# LOC123145007 – Uncharacterized protein in Triticum aestivum

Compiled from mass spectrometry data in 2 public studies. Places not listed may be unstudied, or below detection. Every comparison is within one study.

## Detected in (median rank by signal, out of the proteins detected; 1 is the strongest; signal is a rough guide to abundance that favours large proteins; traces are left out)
• leaf  #920 of 4100 (1 study)
• sourdough bread (microbial community with Triticum aestivum)  #860 of 1800 (1 study)

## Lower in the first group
• drought (20% PEG-6000, 8 days) vs control, in leaves of hydroponically grown wheat seedlings (cultivar Leningradskaya 6): 2.6x (n=3)